Equus caballus RYR2 – ryanodine receptor 2 (cardiac)

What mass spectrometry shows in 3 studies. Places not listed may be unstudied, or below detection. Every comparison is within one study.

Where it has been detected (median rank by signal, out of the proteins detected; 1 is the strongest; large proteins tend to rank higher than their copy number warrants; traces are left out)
right ventricle | no. 78 of 4600 (1 study)
left ventricle | no. 730 of 3600 (2 studies, 80 to 1400)
right atrium | no. 790 of 3900 (2 studies, 67 to 1500)
left atrium | no. 1100 of 3100 (3 studies, 84 to 1200)